Caenorhabditis elegans hil-3 – Histone H1.3 [Q19743]

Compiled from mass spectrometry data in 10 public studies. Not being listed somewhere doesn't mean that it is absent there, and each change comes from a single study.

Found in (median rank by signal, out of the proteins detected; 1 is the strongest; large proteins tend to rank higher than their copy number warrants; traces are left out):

* whole organism: rank 1200 of 4500 (4 studies, 590 to 2300)
* whole animal: rank 2900 of 6000 (1 study)
* L4 larva: rank 3200 of 6000 (1 study)

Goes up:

* day 6 vs day 0, wild type — insoluble protein aggregates from Caenorhabditis elegans — 3.6x (n=3)
* ufd-3 mutant vs wild type — whole Caenorhabditis elegans worms — 2.4x (n=3)
* ncl-1 RNAi vs control RNAi at adult day 2 — whole adult Caenorhabditis elegans worms fed E. coli HT115 — 3.9x (n=5)
* adult day 12 vs adult day 2, both control RNAi — whole adult Caenorhabditis elegans worms fed E. coli HT115 — 14x (n=5)
* metformin (100 mM) vs untreated, in wild-type worms — whole wild-type Caenorhabditis elegans worms grown on E. coli — 1.7x (n=3)

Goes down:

* added Hsp17 vs no added chaperone — soluble fraction of lysate from non-synchronized hsp-17 deletion Caenorhabditis elegans heated at 37 °C — quantified only in lysate alone (n=4)
* tif-1A RNAi vs control RNAi at adult day 12 — whole adult Caenorhabditis elegans worms fed E. coli HT115 — 2.5x (n=5)
* ptl-1(ok621) knockout vs wild type — whole adult Caenorhabditis elegans worms at day 2 — 2x (n=3)